**rpoA, DNA-directed RNA polymerase subunit alpha in Mycolicibacterium smegmatis**

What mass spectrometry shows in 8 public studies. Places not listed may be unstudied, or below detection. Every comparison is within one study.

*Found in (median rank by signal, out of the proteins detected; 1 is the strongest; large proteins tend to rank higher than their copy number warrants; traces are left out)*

* cultured cells: no. 44 of 2800 (7 studies, 18 to 370)

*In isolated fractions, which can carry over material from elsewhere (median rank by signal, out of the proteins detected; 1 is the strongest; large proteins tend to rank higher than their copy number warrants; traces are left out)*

* cultured cells, ribosomes: no. 53 of 3100 (1 study)
* cultured cells, soluble fraction: no. 51 of 1600 (1 study)